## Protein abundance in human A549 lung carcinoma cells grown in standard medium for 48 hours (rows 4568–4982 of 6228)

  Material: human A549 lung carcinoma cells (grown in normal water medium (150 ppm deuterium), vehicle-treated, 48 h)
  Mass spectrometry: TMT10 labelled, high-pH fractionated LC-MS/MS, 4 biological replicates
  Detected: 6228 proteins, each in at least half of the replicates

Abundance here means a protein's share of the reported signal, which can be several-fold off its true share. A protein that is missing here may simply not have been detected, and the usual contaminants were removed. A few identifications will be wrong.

RNF121: 21 ppm; SERPINB8: 21 ppm; CTIF: 21 ppm; HSD17B7: 21 ppm; BORCS6: 21 ppm; C18orf21: 21 ppm; PYGO2: 21 ppm; ZFYVE1: 21 ppm; PRMT7: 21 ppm; UBQLN4: 21 ppm; NELFCD: 21 ppm; YBEY: 21 ppm; TOP3B: 21 ppm; TAF9B/TAF9: 20 ppm; DHRS1: 20 ppm; QTRT2: 20 ppm; ALG8: 20 ppm; ARV1: 20 ppm; MGAT1: 20 ppm; PLAUR: 20 ppm; JTB: 20 ppm; ALG2: 20 ppm; PMF1: 20 ppm; MTMR9: 20 ppm; KIF13B: 20 ppm; MRPL33: 20 ppm; CDK8/CDK19: 20 ppm; RPF1: 20 ppm.
LRRC57: 20 ppm; COA5: 20 ppm; MRPL30: 20 ppm; ATXN3: 20 ppm; EXD2: 20 ppm; ABCB6: 20 ppm; MAP9: 20 ppm; ITGA1: 20 ppm; ARL6: 20 ppm; SPRYD7: 20 ppm; NGEF: 20 ppm; POGK: 20 ppm; SOWAHC: 20 ppm; TSR3: 20 ppm; ERCC2: 20 ppm; BET1: 20 ppm; PKP4: 20 ppm; SCPEP1: 20 ppm; INPP1: 20 ppm; MYCBP2: 20 ppm; ERI3: 20 ppm; UBQLN2: 20 ppm; USP32/USP6: 20 ppm; RABGAP1L: 20 ppm; MAN2A1: 20 ppm; ATL1: 20 ppm; AKT1: 20 ppm; TMEM41A: 20 ppm.
ESCO2: 20 ppm; DAB2IP: 20 ppm; OXSM: 20 ppm; BPHL: 20 ppm; RHOT1: 20 ppm; DIAPH3: 20 ppm; UNC119: 20 ppm; SPIRE1: 20 ppm; ARFRP1: 20 ppm; ZBTB11: 20 ppm; MIS18BP1: 20 ppm; LAMTOR2: 19 ppm; KIF20A: 19 ppm; GLIPR1: 19 ppm; SH3BP5L: 19 ppm; ALG9: 19 ppm; BAAT: 19 ppm; AMFR: 19 ppm; GLI2: 19 ppm; CTU2: 19 ppm; CYBA: 19 ppm; RCCD1: 19 ppm; TRMT1: 19 ppm; TANK: 19 ppm; GOLPH3L: 19 ppm; ULBP2/RAET1L/RAET1G: 19 ppm; GABRA5: 19 ppm; DAGLB: 19 ppm.
NEURL4: 19 ppm; PRPF18: 19 ppm; ANGEL2: 19 ppm; RNF25: 19 ppm; COX11: 19 ppm; AGAP3: 19 ppm; ARHGEF40: 19 ppm; RETREG3: 19 ppm; SNX4: 19 ppm; RNF170: 19 ppm; ZGPAT: 19 ppm; CDKN1A: 19 ppm; MICU2: 19 ppm; HOXB7/HOXC5/HOXA7/…: 19 ppm; MKLN1: 19 ppm; HPS5: 19 ppm; BPGM: 19 ppm; KCTD9: 19 ppm; GALNS: 19 ppm; APIP: 19 ppm; SIRT5: 19 ppm; RNF126: 19 ppm; BTF3L4: 19 ppm; RFX3: 19 ppm; MTRR: 19 ppm; POLR3C: 19 ppm; UBAP1: 19 ppm; RPP30: 19 ppm.
METTL5: 19 ppm; IFFO2: 19 ppm, detected in 2 of 4; NXT1: 19 ppm; ARB2A: 19 ppm; SERINC1: 19 ppm; OTUD7B: 19 ppm; AFG2B: 19 ppm; OBSL1: 19 ppm; QTRT1: 19 ppm; SERINC3: 19 ppm, detected in 2 of 4; TRADD: 19 ppm; COQ3: 19 ppm; PAIP2: 19 ppm; KAT2A: 19 ppm; FAM168A: 19 ppm; CDC45: 19 ppm; FAM120B: 19 ppm; BST1: 19 ppm; ZNF384: 19 ppm; NSMCE2: 19 ppm; INPP5K: 19 ppm; RALGAPA1: 19 ppm; TDP1: 19 ppm; NDUFAF3: 19 ppm; TIMM17B: 19 ppm; RPS6KB2: 19 ppm; CEP112: 19 ppm; TP53I11: 19 ppm.
KIF22: 19 ppm; RXRB/RXRA/RXRG: 19 ppm; RARS2: 19 ppm; ZFP36L1: 18 ppm; ELP6: 18 ppm; DDX28: 18 ppm; NUDT19: 18 ppm; WASF1: 18 ppm; CCNA2: 18 ppm; NSMAF: 18 ppm; SARAF: 18 ppm; PIK3CB: 18 ppm; PDE6D: 18 ppm; EMC6: 18 ppm; FKBP11: 18 ppm; SINHCAF: 18 ppm; MTA3: 18 ppm; GPRASP2: 18 ppm; CD38: 18 ppm; ABCC11: 18 ppm; PSMB10: 18 ppm; TRIM56: 18 ppm; CCN2: 18 ppm; KAT8: 18 ppm; HSD17B8: 18 ppm; RPUSD3: 18 ppm; RPE/RPEL1: 18 ppm; GTF2H4: 18 ppm.
CANT1: 18 ppm; NFRKB: 18 ppm; DNAJC12: 18 ppm; MRPL55: 18 ppm; WDR26: 18 ppm; ZCCHC7: 18 ppm; MCFD2: 18 ppm; LXN: 18 ppm; F8A1: 18 ppm; PPP2R1B: 18 ppm; RNGTT: 18 ppm; MED8: 18 ppm; MRPL21: 18 ppm; ANKMY2: 18 ppm; OCLN: 18 ppm; TMEM201: 18 ppm; PMS2: 18 ppm; HELZ: 18 ppm; SRCAP: 18 ppm; R3HCC1L: 18 ppm; AAMDC: 18 ppm; GCFC2: 18 ppm; SH3BP4: 18 ppm; SHOC2: 18 ppm; CACTIN: 18 ppm; IFI35: 18 ppm; GTPBP6: 18 ppm; KIAA0319L: 18 ppm.
ARHGAP21: 18 ppm; C5orf22: 18 ppm; ISG15: 18 ppm; USP48: 18 ppm; USP28: 18 ppm; UBA52/UBB/UBC: 18 ppm; TRIM3: 18 ppm; SUMO3: 18 ppm; RECQL5: 18 ppm; RBCK1: 18 ppm; BNIP2: 18 ppm; RCC1L: 18 ppm; CARNMT1: 18 ppm; PCIF1: 18 ppm; SMG6: 18 ppm; NOL12: 17 ppm; HAUS3: 17 ppm; TRAPPC6B: 17 ppm; CDR2L: 17 ppm; ACTR5: 17 ppm; SLC47A1: 17 ppm; LRP10: 17 ppm; MELTF: 17 ppm; TGFB1: 17 ppm; MTM1: 17 ppm; MOSPD2: 17 ppm; PRPF39: 17 ppm; ATF7IP: 17 ppm.
ERGIC2: 17 ppm; GON7: 17 ppm; SGCD: 17 ppm; FEM1B: 17 ppm; SQLE: 17 ppm; OSBPL11: 17 ppm; C3orf38: 17 ppm; FITM2: 17 ppm; SLC7A1: 17 ppm; ZNF438: 17 ppm; PHC3: 17 ppm; GDAP2: 17 ppm; SNX18: 17 ppm; CLSPN: 17 ppm; MYH6: 17 ppm; PHLDA2: 17 ppm; ME3: 17 ppm; MAN2C1: 17 ppm; TMEM65: 17 ppm; CLEC16A: 17 ppm; VPS51: 17 ppm; MADD: 17 ppm; WDCP: 17 ppm; PMS1: 17 ppm; NEIL2: 17 ppm; BRCA1: 17 ppm; KANSL3: 17 ppm; UNC93B1: 17 ppm.
GGA1: 17 ppm; F2RL1: 17 ppm; BET1L: 17 ppm; DNTTIP1: 17 ppm; PLEKHA7: 17 ppm; PTTG1/PTTG2/PTTG3P: 17 ppm; DNAAF2: 17 ppm; OSBPL1A: 17 ppm; GLMN: 17 ppm; PDZD8: 17 ppm; UFSP2: 17 ppm; APLP2: 17 ppm; MB21D2: 17 ppm; KHK: 17 ppm; MED24: 17 ppm; UXS1: 17 ppm; DMXL2: 17 ppm; LANCL2: 17 ppm; FHIP2B: 17 ppm; EPHB4: 16 ppm; COMMD2: 16 ppm; TOR3A: 16 ppm; RABL2B/RABL2A: 16 ppm; ATP11C: 16 ppm; BLOC1S1: 16 ppm; THEM6: 16 ppm; TIMM29: 16 ppm; DAAM1: 16 ppm.
TADA3: 16 ppm; TTC5: 16 ppm; RAPH1: 16 ppm; RABGGTB: 16 ppm; RIMOC1: 16 ppm; GNB4: 16 ppm; ATG9A: 16 ppm; RAD1: 16 ppm; SDF2L1: 16 ppm; PTDSS2: 16 ppm; COMMD9: 16 ppm; POGLUT1: 16 ppm; G6PC3: 16 ppm; OPA3: 16 ppm; METTL8: 16 ppm; MELK: 16 ppm; MTG1: 16 ppm; SNRNP27: 16 ppm; C11orf98: 16 ppm; CEBPG: 16 ppm; FAM76A: 16 ppm; TDRP: 16 ppm; GOLGA7: 16 ppm; COL18A1: 16 ppm; KNL1: 16 ppm; ALKBH1: 16 ppm; PIBF1: 16 ppm; UBE2J1: 16 ppm.
C1GALT1: 16 ppm; MTCL2: 16 ppm; CHML: 16 ppm; SDF2: 16 ppm; TSEN54: 16 ppm; GFM2: 16 ppm; SEC14L2: 16 ppm; CFAP54: 16 ppm; USP4: 16 ppm; PCYT2: 16 ppm; LGALSL: 16 ppm; EDRF1: 16 ppm; NEDD4L: 16 ppm; MARCHF5: 16 ppm; MVK: 16 ppm; PMM1: 16 ppm; CNNM4: 16 ppm; EPHX2: 16 ppm; ELP4: 16 ppm; FILIP1: 16 ppm; CEP85: 16 ppm; TNPO2: 16 ppm; GGCX: 16 ppm; MGA: 16 ppm; LRRC14: 16 ppm; SLC35E1: 16 ppm; AMZ2: 16 ppm; TSEN2: 16 ppm.
SKA2: 16 ppm; ENTPD6: 16 ppm; TDRKH: 16 ppm; MCUB: 16 ppm; RBSN: 16 ppm; CBL: 16 ppm; COMMD7: 16 ppm; PPP4R3B: 16 ppm; RPS27L: 16 ppm; MAP2K7: 16 ppm; ZCCHC9: 16 ppm; NGLY1: 16 ppm; GALNT14: 15 ppm; DDA1: 15 ppm; MORC3: 15 ppm; MBLAC2: 15 ppm; MAF1: 15 ppm; TCF20: 15 ppm; CHUK: 15 ppm; WDR35: 15 ppm; AFTPH: 15 ppm; POMP: 15 ppm; LRP6: 15 ppm; MARK3: 15 ppm; ANKIB1: 15 ppm; LTBP4: 15 ppm; CDC26: 15 ppm; GALT: 15 ppm.
MIDEAS: 15 ppm; ATP7A: 15 ppm; DGCR8: 15 ppm; DRAP1: 15 ppm; TRIM65: 15 ppm; ABHD11: 15 ppm; ZNF428: 15 ppm; ABHD4: 15 ppm; TRMT13: 15 ppm; NUDT15: 15 ppm; AGMAT: 15 ppm, detected in 2 of 4; KIF7: 15 ppm; CEP41: 15 ppm; OPLAH: 15 ppm; BID: 15 ppm; CCDC127: 15 ppm; GTF3C6: 15 ppm; POSTN: 15 ppm; THNSL1: 15 ppm; VPS8: 15 ppm; BRCC3: 15 ppm; ZDHHC20: 15 ppm; CHCHD5: 15 ppm; SEC61G: 15 ppm; COMTD1: 15 ppm; PAXIP1: 15 ppm; IFT172: 15 ppm; CD58: 15 ppm.
GABARAPL2: 15 ppm; ZCRB1: 15 ppm; MXRA7: 15 ppm; SHKBP1: 15 ppm; UBE2F: 15 ppm; KCTD10: 15 ppm; NDE1: 15 ppm; SPTBN2: 15 ppm; PTPN2: 15 ppm; BCKDK: 15 ppm; SELENOK: 15 ppm; WNT7B: 15 ppm; RSPO3: 15 ppm; DNAJC16: 15 ppm; MACO1: 15 ppm; SNX15: 15 ppm; ZNF460: 15 ppm; COL1A1: 15 ppm; PITPNM1: 15 ppm; ATR: 15 ppm; TRAPPC11: 14 ppm; TEFM: 14 ppm; BMP2K: 14 ppm.